# CD630_26260 (UPF0210 protein CD630_26260), Clostridioides difficile [Q182V9]

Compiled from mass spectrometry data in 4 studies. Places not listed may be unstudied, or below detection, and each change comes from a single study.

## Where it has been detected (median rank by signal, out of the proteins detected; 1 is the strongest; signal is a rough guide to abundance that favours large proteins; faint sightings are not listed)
cultured cells [#390 of 1600 (3 studies, 280 to 570)]
cultured cells (Clostridioides difficile with Agathobacter rectalis) [#1100 of 1700 (1 study)]

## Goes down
co-culture with Agathobacter rectalis vs mono-culture — Clostridioides difficile 630 grown anaerobically in mGAM medium — 2.9-fold (n=4)
spores vs vegetative cells — spores of Clostridioides difficile 630 vs vegetative cells of Clostridioides difficile 630 grown in culture — 4.4-fold (n=3)